C-type LECtin (clec-48) in Caenorhabditis elegans [Q9XVE1]

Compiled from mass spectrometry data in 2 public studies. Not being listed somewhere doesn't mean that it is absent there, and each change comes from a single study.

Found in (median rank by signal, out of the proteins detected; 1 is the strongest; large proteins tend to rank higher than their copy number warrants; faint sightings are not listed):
• young adult: no. 2700 of 4900 (1 study)

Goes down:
• whole L1 larvae of Caenorhabditis elegans (wild type N2); UV-B (60 mJ/cm2, 6 h) vs mock treatment: 4.2× (n=5)
• whole L1 larvae of Caenorhabditis elegans lin-52(n771) mutants; UV-B (60 mJ/cm2, 6 h) vs mock treatment: 1.7× (n=5)